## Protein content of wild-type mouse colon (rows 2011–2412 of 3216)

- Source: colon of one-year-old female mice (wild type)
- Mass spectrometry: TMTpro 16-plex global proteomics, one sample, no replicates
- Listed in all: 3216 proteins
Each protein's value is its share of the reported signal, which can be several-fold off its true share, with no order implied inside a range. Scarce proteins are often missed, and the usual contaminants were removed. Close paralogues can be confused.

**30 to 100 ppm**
- Alanyl-tRNA editing protein Aarsd1 (Aarsd1)
- ATP-binding cassette sub-family F member 3 (Abcf3)
- Lysophosphatidylserine lipase ABHD12 (Abhd12)
- Acetyl-CoA carboxylase 2 (Acacb)
- ADP-ribosylhydrolase ARH1 (Adprh)
- Arf-GAP with GTPase, ANK repeat and PH domain-containing protein 3 (Agap3)
- A-kinase anchor protein 13 (Akap13)
- Mitochondrial 10-formyltetrahydrofolate dehydrogenase (Aldh1l2)
- Serine/threonine-protein phosphatase 6 regulatory ankyrin repeat subunit A (Ankrd28)
- Zinc-alpha-2-glycoprotein (Azgp1)
- eIF5-mimic protein 1 (Bzw2)
- Calmodulin-like protein 4 (Calml4)
- Calcium/calmodulin-dependent protein kinase type 1D (Camk1d)
- Coiled-coil domain-containing protein 22 (Ccdc22)
- ADP-ribosyl cyclase/cyclic ADP-ribose hydrolase 1 (Cd38)
- Cadherin-11 (Cdh11)
- CDK5 regulatory subunit-associated protein 3 (Cdk5rap3)
- Centrosomal protein of 131 kDa (Cep131)
- Cytochrome c oxidase assembly factor 3 homolog, mitochondrial (Coa3)
- Cytochrome c oxidase assembly factor 7 (Coa7)
- COMM domain-containing protein 3 (Commd3)
- Chondroitin sulfate proteoglycan 4 (Cspg4)
- Copper homeostasis protein cutC homolog (Cutc)
- DENN domain-containing protein 10 (Dennd10)
- Diacylglycerol kinase epsilon (Dgke)
- DnaJ homolog subfamily C member 10 (Dnajc10)
- Dolichol-phosphate mannosyltransferase subunit 1 (Dpm1)
- Dipeptidyl peptidase 2 (Dpp7)
- Bis(5'-adenosyl)-triphosphatase enpp4 (Enpp4)
- EPM2A-interacting protein 1 (Epm2aip1)
- Endoplasmic reticulum resident protein 27 (Erp27)
- Exocyst complex component 6B (Exoc6b)
- Ribosome-releasing factor 2, mitochondrial (Gfm2)
- Cytokine-like nuclear factor N-PAC (Glyr1)
- Guanine nucleotide-binding protein G(I)/G(S)/G(O) subunit gamma-5 (Gng5)
- Golgi integral membrane protein 4 (Golim4)
- Cell surface A33 antigen (Gpa33)
- GRIP1-associated protein 1 (Gripap1)
- Very-long-chain (3R)-3-hydroxyacyl-CoA dehydratase 3 (Hacd3)
- Histamine N-methyltransferase (Hnmt)
- 15-hydroxyprostaglandin dehydrogenase [NAD(+)] (Hpgd)
- Kv channel-interacting protein 4 (Kcnip4)
- Laminin subunit beta-3 (Lamb3)
- Endoplasmic reticulum junction formation protein lunapark (Lnpk)
- U6 snRNA-associated Sm-like protein LSm2 (Lsm2)
- U6 snRNA-associated Sm-like protein LSm8 (Lsm8)
- Dolichyl-diphosphooligosaccharide--protein glycosyltransferase subunit MAGT1 (Magt1)
- Mitogen-activated protein kinase 14 (Mapk14)
- Membrane-bound acylglycerophosphatidylinositol O-acyltransferase MBOAT7 (Mboat7)
- Multiple coagulation factor deficiency protein 2 homolog (Mcfd2)
- DNA replication licensing factor MCM2 (Mcm2)
- Mitofusin-2 (Mfn2)
- Large ribosomal subunit protein uL13m (Mrpl13)
- Small ribosomal subunit protein mS22 (Mrps22)
- Small ribosomal subunit protein mS23 (Mrps23)
- NADH-ubiquinone oxidoreductase chain 2 (mt-Nd2)
- Exosome RNA helicase MTR4 (Mtrex)
- Asparaginyl-tRNA synthetase (Nars2)
- NmrA-like family domain-containing protein 1 (Nmral1)
- Nucleolar protein 58 (Nop58)
- Nuclear receptor-binding protein (Nrbp1)
- Cleavage and polyadenylation specificity factor subunit 5 (Nudt21)
- Nuclear pore complex protein Nup98-Nup96 (Nup98)
- P2X purinoceptor 4 (P2rx4)
- Prolyl 4-hydroxylase subunit alpha-1 (P4ha1)
- Phosphatidylcholine transfer protein (Pctp)
- [Pyruvate dehydrogenase (acetyl-transferring)] kinase isozyme 4, mitochondrial (Pdk4)
- Peroxisomal targeting signal 1 receptor (Pex5)
- Serine/threonine-protein phosphatase PGAM5, mitochondrial (Pgam5)
- PITH domain-containing protein 1 (Pithd1)
- Serine/threonine-protein kinase N2 (Pkn2)
- Protein O-glucosyltransferase 1 (Poglut1)
- Phosphopantothenate--cysteine ligase (Ppcs)
- 5'-AMP-activated protein kinase subunit beta-1 (Prkab1)
- Receptor-type tyrosine-protein phosphatase eta (Ptprj)
- Uncharacterized protein C1orf198 homolog (Q8C3W1)
- UPF0690 protein C1orf52 homolog (Q9CWU4)
- Nicotinate-nucleotide pyrophosphorylase [carboxylating] (Qprt)
- Ras-related protein Rab-22A (Rab22a)
- Ras-related protein Ral-B (Ralb)
- Ran-binding protein 3 (Ranbp3)
- Ribose-5-phosphate isomerase (Rpia)
- Selenide, water dikinase 2 (Sephs2)
- Sphingosine-1-phosphate lyase 1 (Sgpl1)
- Src kinase-associated phosphoprotein 2 (Skap2)
- Zinc transporter ZIP4 (Slc39a4)
- SWI/SNF-related matrix-associated actin-dependent regulator of chromatin subfamily A member 2 (Smarca2)
- Cyclic GMP-AMP phosphodiesterase SMPDL3A (Smpdl3a)
- WD40 repeat-containing protein SMU1 (Smu1)
- U2 small nuclear ribonucleoprotein A' (Snrpa1)
- Small nuclear ribonucleoprotein F (Snrpf)
- SPARC (Sparc)
- Signal peptide peptidase-like 2A (Sppl2a)
- StAR-related lipid transfer protein 5 (Stard5)
- Transforming acidic coiled-coil-containing protein 2 (Tacc2)
- Transmembrane anterior posterior transformation protein 1 (Tapt1)
- Threonine--tRNA ligase 2, cytoplasmic (Tars3)
- Transmembrane protein 87A (Tmem87a)
- Torsin-1B (Tor1b)
- EKC/KEOPS complex subunit Tprkb (Tprkb)
- Trafficking protein particle complex subunit 2-like protein (Trappc2l)
- Tripartite motif-containing protein 2 (Trim2)
- TSC22 domain family protein 1 (Tsc22d1)
- Tetraspanin-15 (Tspan15)
- Thioredoxin domain-containing protein 12 (Txndc12)
- Vesicle-associated membrane protein 5 (Vamp5)
- Proto-oncogene vav (Vav1)
- Vascular cell adhesion protein 1 (Vcam1)
- Pantetheinase (Vnn1)
- Vacuolar protein-sorting-associated protein 25 (Vps25)
- WASH complex subunit 4 (Washc4)
- WD repeat and FYVE domain-containing protein 3 (Wdfy3)

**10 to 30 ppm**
- Alanine--tRNA ligase, mitochondrial (Aars2)
- ATP-binding cassette sub-family B member 6 (Abcb6)
- Monoacylglycerol lipase ABHD6 (Abhd6)
- Golgi resident protein GCP60 (Acbd3)
- Acyl-coenzyme A thioesterase 11 (Acot11)
- Fatty acid CoA ligase Acsl3 (Acsl3)
- Ferroptosis suppressor protein 1 (Aifm2)
- A-kinase anchor protein 8 (Akap8)
- Aldehyde dehydrogenase family 3 member B1 (Aldh3b1)
- Polyunsaturated fatty acid lipoxygenase ALOX15 (Alox15)
- AP-3 complex subunit sigma-1 (Ap3s1)
- Brefeldin A-inhibited guanine nucleotide-exchange protein 1 (Arfgef1)
- Arginine and glutamate-rich protein 1 (Arglu1)
- Rho GTPase-activating protein 45 (Arhgap45)
- Rho guanine nucleotide exchange factor 6 (Arhgef6)
- Armadillo repeat-containing protein 6 (Armc6)
- Splicing regulator ARVCF (Arvcf)
- Set1/Ash2 histone methyltransferase complex subunit ASH2 (Ash2l)
- Autophagy protein 5 (Atg5)
- Late secretory pathway protein AVL9 homolog (Avl9)
- BAG family molecular chaperone regulator 5 (Bag5)
- Breakpoint cluster region protein (Bcr)
- Protein bicaudal D homolog 2 (Bicd2)
- UPF0696 protein C11orf68 homolog (Bles03)
- BolA-like protein 2 (Bola2)
- Bromodomain-containing protein 4 (Brd4)
- Transcription factor BTF3 homolog 4 (Btf3l4)
- Complement C1q subcomponent subunit B (C1qb)
- Voltage-dependent P/Q-type calcium channel subunit alpha-1A (Cacna1a)
- Caspase-6 (Casp6)
- Chromobox protein homolog 5 (Cbx5)
- PAT complex subunit CCDC47 (Ccdc47)
- Coiled-coil domain-containing protein 6 (Ccdc6)
- CD82 antigen (Cd82)
- Serine/threonine-protein kinase MRCK gamma (Cdc42bpg)
- Cdc42 effector protein 4 (Cdc42ep4)
- Cyclin-dependent kinase 2 (Cdk2)
- Cyclin-dependent kinase inhibitor 1B (Cdkn1b)
- Ceramide transfer protein (Cert1)
- Carboxylesterase 1E (Ces1e)
- Acylcarnitine hydrolase (Ces2c)
- Properdin (Cfp)
- MICOS complex subunit Mic25 (Chchd6)
- Charged multivesicular body protein 3 (Chmp3)
- Charged multivesicular body protein 7 (Chmp7)
- CAP-Gly domain-containing linker protein 2 (Clip2)
- Methylosome subunit pICln (Clns1a)
- Metal transporter CNNM3 (Cnnm3)
- Protein canopy homolog 3 (Cnpy3)
- Collagen alpha-2(V) chain (Col5a2)
- 2-methoxy-6-polyprenyl-1,4-benzoquinol methylase, mitochondrial (Coq5)
- Cytochrome c oxidase subunit 7A2-like, mitochondrial (Cox7a2l)
- Serine/threonine-protein phosphatase CPPED1 (Cpped1)
- Protein disulfide isomerase Creld1 (Creld1)
- Cytokine receptor-like factor 3 (Crlf3)
- Casein kinase I isoform alpha (Csnk1a1)
- Casein kinase II subunit alpha' (Csnk2a2)
- Cysteine and glycine-rich protein 2 (Csrp2)
- Cleavage stimulation factor subunit 3 (Cstf3)
- Cathepsin F (Ctsf)
- 24-hydroxycholesterol 7-alpha-hydroxylase (Cyp39a1)
- Cytohesin-1 (Cyth1)
- Disabled homolog 2-interacting protein (Dab2ip)
- Dolichyl-diphosphooligosaccharide--protein glycosyltransferase subunit DAD1 (Dad1)
- Death-associated protein kinase 2 (Dapk2)
- DDB1- and CUL4-associated factor 8 (Dcaf8)
- Dynactin subunit 3 (Dctn3)
- Nucleolar RNA helicase 2 (Ddx21)
- DENN domain-containing protein 3 (Dennd3)
- Density-regulated protein (Denr)
- Dehydrogenase/reductase SDR family member 7 (Dhrs7)
- DIS3-like exonuclease 2 (Dis3l2)
- DmX-like protein 1 (Dmxl1)
- DnaJ homolog subfamily B member 2 (Dnajb2)
- Dedicator of cytokinesis protein 3 (Dock3)
- Dedicator of cytokinesis protein 6 (Dock6)
- Protein dpy-30 homolog (Dpy30)
- Eukaryotic translation elongation factor 1 epsilon-1 (Eef1e1)
- Eukaryotic elongation factor 2 kinase (Eef2k)
- EH domain-binding protein 1-like protein 1 (Ehbp1l1)
- Translation initiation factor eIF2B subunit epsilon (Eif2b5)
- Eukaryotic translation initiation factor 4 gamma 3 (Eif4g3)
- Zinc phosphodiesterase ELAC protein 2 (Elac2)
- Elongator complex protein 3 (Elp3)
- ER membrane protein complex subunit 4 (Emc4)
- Band 4.1-like protein 5 (Epb41l5)
- Epsin-2 (Epn2)
- ERO1-like protein beta (Ero1b)
- Exocyst complex component 4 (Exoc4)
- Exocyst complex component 7 (Exoc7)
- Junctional adhesion molecule A (F11r)
- Protein FAM177A1 (Fam177a1)
- Filamin-binding LIM protein 1 (Fblim1)
- F-box only protein 22 (Fbxo22)
- FHF complex subunit HOOK interacting protein 2A (Fhip2a)
- Fragile X messenger ribonucleoprotein 1 (Fmr1)
- Gamma-aminobutyric acid type B receptor subunit 1 (Gabbr1)
- GA-binding protein subunit beta-1 (Gabpb1)
- Cyclin-G-associated kinase (Gak)
- Glycine cleavage system H protein, mitochondrial (Gcsh)
- GRB10-interacting GYF protein 1 (Gigyf1)
- Glucosamine-6-phosphate deaminase 2 (Gnpda2)
- Glucosamine 6-phosphate N-acetyltransferase (Gnpnat1)
- Golgi reassembly-stacking protein 2 (Gorasp2)
- Gasdermin-D (Gsdmd)
- Transcription initiation factor IIA subunit 1 (Gtf2a1)
- General transcription factor II-I (Gtf2i)
- Interferon-induced very large GTPase 1 (Gvin1)
- Hydroxyacylglutathione hydrolase-like protein (Haghl)
- E3 ubiquitin-protein ligase HECW2 (Hecw2)
- Probable E3 ubiquitin-protein ligase HERC4 (Herc4)
- Huntingtin-interacting protein 1 (Hip1)
- Iron-sulfur cluster co-chaperone protein HscB (Hscb)
- Heat shock protein beta-8 (Hspb8)
- Cation-independent mannose-6-phosphate receptor (Igf2r)
- Immunoglobulin kappa chain variable 6-17 (Igkv6-17)
- Integrin alpha-2 (Itga2)
- Integrin beta-5 (Itgb5)
- Integral membrane protein 2B (Itm2b)
- Inositol 1,4,5-trisphosphate-gated calcium channel ITPR3 (Itpr3)
- Junctional adhesion molecule C (Jam3)
- E3 ubiquitin-protein ligase KCMF1 (Kcmf1)
- Alpha-ketoglutarate dehydrogenase component 4 (Kgd4)
- Ragulator complex protein LAMTOR1 (Lamtor1)
- Lysocardiolipin acyltransferase 1 (Lclat1)
- Low density lipoprotein receptor adapter protein 1 (Ldlrap1)
- Galectin-3-binding protein (Lgals3bp)
- Lipoyl synthase, mitochondrial (Lias)
- Protein lin-7 homolog C (Lin7c)
- Protein LSM14 homolog A (Lsm14a)
- Lanosterol synthase (Lss)
- Mitotic spindle assembly checkpoint protein MAD1 (Mad1l1)
- Malonyl-CoA-acyl carrier protein transacylase, mitochondrial (Mcat)
- DNA replication licensing factor MCM3 (Mcm3)
- DNA replication licensing factor MCM6 (Mcm6)
- Mitochondrial calcium uniporter regulator 1 (Mcur1)
- Ubiquitin carboxyl-terminal hydrolase MINDY-1 (Mindy1)
- Molybdopterin synthase sulfur carrier subunit (Mocs2)
- Large ribosomal subunit protein uL1m (Mrpl1)
- Large ribosomal subunit protein bL19m (Mrpl19)
- Large ribosomal subunit protein bL28m (Mrpl28)
- Large ribosomal subunit protein mL49 (Mrpl49)
- Large ribosomal subunit protein mL50 (Mrpl50)
- Large ribosomal subunit protein mL53 (Mrpl53)
- Large ribosomal subunit protein mL62 (Mrpl58)
- Small ribosomal subunit protein mS35 (Mrps35)
- Small ribosomal subunit protein uS5m (Mrps5)
- Ribosome-recycling factor, mitochondrial (Mrrf)
- Methionine-R-sulfoxide reductase B3, mitochondrial (Msrb3)
- Myeloid-associated differentiation marker (Myadm)
- Unconventional myosin-Ie (Myo1e)
- N-alpha-acetyltransferase 35, NatC auxiliary subunit (Naa35)
- NEDD8-activating enzyme E1 regulatory subunit (Nae1)
- N-acetyl-D-glucosamine kinase (Nagk)
- Arylamine N-acetyltransferase 2 (Nat2)
- Neutrophil cytosol factor 4 (Ncf4)
- Nuclear receptor coactivator 5 (Ncoa5)
- Nuclear distribution protein nudE-like 1 (Ndel1)
- Complex I intermediate-associated protein 30, mitochondrial (Ndufaf1)
- E3 ubiquitin-protein ligase NEDD4-like (Nedd4l)
- Nuclear factor NF-kappa-B p100 subunit (Nfkb2)
- NIF3-like protein 1 (Nif3l1)
- NudC domain-containing protein 2 (Nudcd2)
- Nuclear pore complex protein Nup54 (Nup54)
- Nuclear transport factor 2 (Nutf2)
- Nuclear RNA export factor 1 (Nxf1)
- ADP-ribose glycohydrolase OARD1 (Oard1)
- OCIA domain-containing protein 2 (Ociad2)
- Optic atrophy 3 protein homolog (Opa3)
- Optineurin (Optn)
- Oxysterol-binding protein-related protein 6 (Osbpl6)
- tRNA N6-adenosine threonylcarbamoyltransferase (Osgep)
- Ig heavy chain V-III region T957 (P01800)
- Bifunctional 3'-phosphoadenosine 5'-phosphosulfate synthase 1 (Papss1)
- Protein mono-ADP-ribosyltransferase PARP4 (Parp4)
- Choline-phosphate cytidylyltransferase A (Pcyt1a)
- Peflin (Pef1)
- Peroxisomal membrane protein PEX14 (Pex14)
- Membrane-associated progesterone receptor component 2 (Pgrmc2)
- Inactive phospholipase C-like protein 1 (Plcl1)
- Pleckstrin homology domain-containing family A member 6 (Plekha6)
- Phospholipid scramblase 3 (Plscr3)
- Plexin-C1 (Plxnc1)
- Bifunctional polynucleotide phosphatase/kinase (Pnkp)
- Patatin-like phospholipase domain-containing protein 6 (Pnpla6)
- DNA-directed RNA polymerases I, II, and III subunit RPABC1 (Polr2e)
- DNA-directed RNA polymerases I, II, and III subunit RPABC3 (Polr2h)
- Liprin-beta-1 (Ppfibp1)
- Inositol hexakisphosphate and diphosphoinositol-pentakisphosphate kinase 1 (Ppip5k1)
- Inositol hexakisphosphate and diphosphoinositol-pentakisphosphate kinase 2 (Ppip5k2)
- Protein phosphatase inhibitor 2 (Ppp1r2)
- Serine/threonine-protein phosphatase 2A 56 kDa regulatory subunit alpha isoform (Ppp2r5a)
- PRA1 family protein 2 (Praf2)
- Phosphatidylinositol 3,4,5-trisphosphate-dependent Rac exchanger 1 protein (Prex1)
- Protein arginine N-methyltransferase 5 (Prmt5)
- Serine/threonine-protein kinase PRP4 homolog (Prp4k)
- U4/U6 small nuclear ribonucleoprotein Prp31 (Prpf31)
- Phosphoribosyl pyrophosphate synthase-associated protein 1 (Prpsap1)
- Myeloblastin (Prtn3)
- Proteasome inhibitor PI31 subunit (Psmf1)
- Receptor-type tyrosine-protein phosphatase alpha (Ptpra)
- Pyrroline-5-carboxylate reductase 2 (Pycr2)
- Partner of Y14 and mago (Pym1)
- KH domain-containing RNA-binding protein QKI (Qki)
- Ras-related protein Rab-32 (Rab32)
- Ras-related protein Rab-9A (Rab9a)
- Rab GTPase-binding effector protein 1 (Rabep1)
- Geranylgeranyl transferase type-2 subunit beta (Rabggtb)
- Ankycorbin (Rai14)
- Ral GTPase-activating protein subunit beta (Ralgapb)
- Rap1 GTPase-activating protein 2 (Rap1gap2)
- Probable arginine--tRNA ligase, mitochondrial (Rars2)
- Splicing factor 45 (Rbm17)
- Pre-mRNA-splicing factor RBM22 (Rbm22)
- Reticulocalbin-1 (Rcn1)
- Rho-related GTP-binding protein RhoC (Rhoc)
- Ribonuclease T2-A (Rnaset2a)
- Replication protein A 14 kDa subunit (Rpa3)
- Regulation of nuclear pre-mRNA domain-containing protein 2 (Rprd2)
- Ribonucleoside-diphosphate reductase large subunit (Rrm1)
- Protein S100-A16 (S100a16)
- Scaffold attachment factor B1 (Safb)
- Spliceosome associated factor 3, U4/U6 recycling protein (Sart3)
- Thialysine N-epsilon-acetyltransferase (Sat2)
- Sec1 family domain-containing protein 2 (Scfd2)
- Protein transport protein Sec24A (Sec24a)
- Glia-derived nexin (Serpine2)
- Pigment epithelium-derived factor (Serpinf1)
- Sideroflexin-2 (Sfxn2)
- Serine/threonine-protein kinase Sgk2 (Sgk2)
- SH3 domain-binding glutamic acid-rich-like protein 2 (Sh3bgrl2)
- Serine/threonine-protein kinase SIK3 (Sik3)
- Mitochondrial adenyl nucleotide antiporter SLC25A24 (Slc25a24)
- Proton-coupled zinc antiporter SLC30A1 (Slc30a1)
- Adenosine 3'-phospho 5'-phosphosulfate transporter 1 (Slc35b2)
- Probable RNA polymerase II nuclear localization protein SLC7A6OS (Slc7a6os)
- SWI/SNF-related matrix-associated actin-dependent regulator of chromatin subfamily A member 4 (Smarca4)
- SWI/SNF-related matrix-associated actin-dependent regulator of chromatin subfamily E member 1 (Smarce1)
- Structural maintenance of chromosomes flexible hinge domain-containing protein 1 (Smchd1)
- Signal recognition particle 9 kDa protein (Srp9)
- Cohesin subunit SA-2 (Stag2)
- Starch-binding domain-containing protein 1 (Stbd1)
- Serine/threonine-protein kinase 10 (Stk10)
- Syntaxin-16 (Stx16)
- Syntaxin-8 (Stx8)
- FACT complex subunit SPT16 (Supt16h)
- Transcription elongation factor SPT6 (Supt6h)
- ATP-dependent RNA helicase SUPV3L1, mitochondrial (Supv3l1)
- Surfeit locus protein 1 (Surf1)
- Translational activator of cytochrome c oxidase 1 (Taco1)
- Antigen peptide transporter 2 (Tap2)
- Threonine--tRNA ligase, mitochondrial (Tars2)
- Transcription elongation factor, mitochondrial (Tefm)
- Threonine synthase-like 1 (Thnsl1)
- TIP41-like protein (Tiprl)
- Bax inhibitor 1 (Tmbim6)
- Calcium load-activated calcium channel (Tmco1)
- Transmembrane protein 214 (Tmem214)
- Transmembrane protein 263 (Tmem263)
- Trimethyllysine dioxygenase, mitochondrial (Tmlhe)
- Tumor necrosis factor receptor type 1-associated DEATH domain protein (Tradd)
- Trafficking protein particle complex subunit 11 (Trappc11)
- Trafficking protein particle complex subunit 13 (Trappc13)
- Cdc42-interacting protein 4 (Trip10)
- Terminal uridylyltransferase 7 (Tut7)
- Thioredoxin-interacting protein (Txnip)
- Ubiquitin-conjugating enzyme E2 Z (Ube2z)
- Ubiquitin-like protein 4A (Ubl4a)
- E3 ubiquitin-protein ligase UBR1 (Ubr1)
- UBX domain-containing protein 2B (Ubxn2b)
- Vacuolar protein sorting-associated protein 18 homolog (Vps18)
- Vacuolar protein sorting-associated protein 37B (Vps37b)
- Vacuolar protein sorting-associated protein 37C (Vps37c)
- Vam6/Vps39-like protein (Vps39)
- Vesicle transport through interaction with t-SNAREs homolog 1B (Vti1b)
- Wings apart-like protein homolog (Wapl)
- Ribosome biogenesis protein WDR12 (Wdr12)
- WD repeat-containing protein 13 (Wdr13)
- WD repeat-containing protein 18 (Wdr18)
- WD repeat-containing protein 75 (Wdr75)
- WD repeat-containing protein 82 (Wdr82)
- X-ray repair cross-complementing protein 5 (Xrcc5)
- Synaptobrevin homolog YKT6 (Ykt6)
- Zinc finger CCCH domain-containing protein 13 (Zc3h13)
- Zinc finger CCCH domain-containing protein 15 (Zc3h15)
- Zinc finger CCCH domain-containing protein 4 (Zc3h4)
- Palmitoyltransferase ZDHHC5 (Zdhhc5)
- Zinc finger protein 512 (Znf512)
- Zinc finger protein ZPR1 (Zpr1)
- Outer kinetochore KNL1 complex subunit ZWINT (Zwint)